B4DN80 – Peptidyl-prolyl cis-trans isomerase, Homo sapiens

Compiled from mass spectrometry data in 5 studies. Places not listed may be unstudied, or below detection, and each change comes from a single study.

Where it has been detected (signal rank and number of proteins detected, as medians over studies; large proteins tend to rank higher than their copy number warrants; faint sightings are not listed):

U-87 MG cells: rank 2700 of 7400 (1 study)
GAMG cells: rank 2700 of 7000 (2 studies, 2400 to 3000)
HaCaT cells: rank 3000 of 8400 (1 study)
coronary artery smooth muscle cells: rank 2300 of 3400 (1 study)
RKO cells: rank 3500 of 6700 (2 studies, 3200 to 3800)
K562 cells: rank 3900 of 5800 (1 study)

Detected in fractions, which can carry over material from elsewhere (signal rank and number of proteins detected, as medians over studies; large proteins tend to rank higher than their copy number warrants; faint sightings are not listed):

naive pluripotent stem cells, chromatin: rank 960 of 5600 (1 study)

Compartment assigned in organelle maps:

nucleus: HEK293 cells